Title: VTC4 – Inositol-phosphate phosphatase in Arabidopsis thaliana

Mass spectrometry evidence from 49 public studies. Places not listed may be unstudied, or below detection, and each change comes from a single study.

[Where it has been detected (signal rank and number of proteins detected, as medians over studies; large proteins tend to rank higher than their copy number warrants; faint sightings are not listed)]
• cultured cells	#310 of 3500 (3 studies, 190 to 840)
• cell suspension culture	#600 of 4800 (1 study)
• seed	#1000 of 7800 (1 study)
• leaf epidermis (Arabidopsis thaliana with Fusarium graminearum)	#1100 of 3600 (1 study)
• leaf epidermis	#1300 of 3700 (1 study)
• rosette	#1200 of 3100 (4 studies, 880 to 2000)
• shoot	#1500 of 4400 (5 studies, 140 to 2400)
• leaf	#1200 of 2900 (10 studies, middle half 1100 to 1500)
• seedling	#1800 of 4000 (15 studies, middle half 1400 to 2100)
• seedling (Arabidopsis thaliana with Actinacidiphila cocklensis)	#1400 of 2400 (1 study)
• whole plant	#2000 of 4800 (4 studies, 1400 to 2900)
• root	#2300 of 5700 (6 studies, 270 to 3200)

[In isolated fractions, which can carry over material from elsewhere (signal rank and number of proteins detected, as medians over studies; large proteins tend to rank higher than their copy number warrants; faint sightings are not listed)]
• cell suspension culture, soluble fraction	#130 of 6000 (1 study)
• leaf apoplast, apoplastic fluid	#420 of 1800 (1 study)
• leaf apoplast, apoplastic fluid (Arabidopsis thaliana with Albugo laibachii)	#580 of 2000 (1 study)
• seed, monosomes	#1800 of 6300 (1 study)

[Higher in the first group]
• imbibed (48 h) vs after-ripened seeds, monosomal fraction [seeds of Arabidopsis thaliana accession Cvi-0]: 2.3-fold (n=3)
• Cvi-0 vs Col-0, imbibed seeds, monosomal fraction [seeds of Arabidopsis thaliana accession Cvi-0 vs seeds of Arabidopsis thaliana accession Col-0]: 5.6-fold (n=3)
• Cvi-0 vs Col-0, imbibed seeds, polysomal fraction [seeds of Arabidopsis thaliana accession Cvi-0 vs seeds of Arabidopsis thaliana accession Col-0]: 2.9-fold (n=3)
• 150 mM NaCl for 2 days vs untreated, in Col-0 [seedlings of Arabidopsis thaliana Col-0]: 4.9-fold (n=3)
• light-grown vs dark-grown [Arabidopsis thaliana cell suspension cultures]: 1.6-fold (n=4)

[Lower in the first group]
• phosphate vs phosphate-starved [Arabidopsis thaliana suspension cell cultures]: 2.3-fold (n=4)
• phosphite vs phosphate-starved [Arabidopsis thaliana suspension cell cultures]: 1.5-fold (n=4)
• ciaf1-1 mutant vs wild type Col-0 [leaves of mature rosette of Arabidopsis thaliana]: 1.3-fold (n=2)
• 48 h phosphate resupply vs continued phosphate starvation [roots of Arabidopsis thaliana seedlings]: 1.9-fold (n=4)
• lincomycin vs untreated, in Col-0 [6-day-old Arabidopsis thaliana Col-0 seedlings]: 3-fold (n=3)